== At2g23890 (HAD-superfamily hydrolase, subfamily IG, 5'-nucleotidase) in Arabidopsis thaliana ==

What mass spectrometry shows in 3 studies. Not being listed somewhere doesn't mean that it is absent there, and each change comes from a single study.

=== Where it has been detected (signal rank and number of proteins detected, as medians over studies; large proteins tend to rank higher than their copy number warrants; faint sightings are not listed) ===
- whole plant — no. 5400 of 10000 (1 study)

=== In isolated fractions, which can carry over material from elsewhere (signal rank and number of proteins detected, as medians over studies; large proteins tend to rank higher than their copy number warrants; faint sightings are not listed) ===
- cell suspension culture, soluble fraction — no. 1300 of 6000 (1 study)

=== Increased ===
- leaves of mature rosette of Arabidopsis thaliana | ciaf1-1 mutant vs wild type Col-0 | 1.4-fold (n=2)